== Chlamydomonas reinhardtii Intraflagellar transport protein 139 (IFT139) ==

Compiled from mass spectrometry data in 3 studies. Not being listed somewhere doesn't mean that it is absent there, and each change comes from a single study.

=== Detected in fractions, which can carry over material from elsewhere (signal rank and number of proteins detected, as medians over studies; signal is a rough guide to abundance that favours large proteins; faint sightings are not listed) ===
flagella, membrane and matrix | #15 of 560 (1 study)
cultured cells, cilia | #180 of 820 (1 study)
cilia | #270 of 940 (1 study)